== Bordetella pertussis NADH-quinone oxidoreductase subunit D (nuoD) ==

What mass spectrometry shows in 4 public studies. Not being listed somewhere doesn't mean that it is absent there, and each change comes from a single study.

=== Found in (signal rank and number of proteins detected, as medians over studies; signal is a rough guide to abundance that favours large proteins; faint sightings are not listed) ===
- cultured cells | #320 of 1500 (4 studies, 260 to 350)

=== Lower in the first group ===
- Bordetella pertussis Tohama I cultured in Steiner-Scholte medium | iron-depleted vs iron-replete medium, wild type | 1.8× (n=4)
- Bordetella pertussis Tohama I cultured in Steiner-Scholte medium | iron-depleted vs iron-replete medium, hfq mutant | 2.7× (n=4)
- Bordetella pertussis Tohama I bacterial cells grown in Stainer-Scholte medium | JN1 rplN 5'-UTR mutant vs wild type | 2.7× (n=3)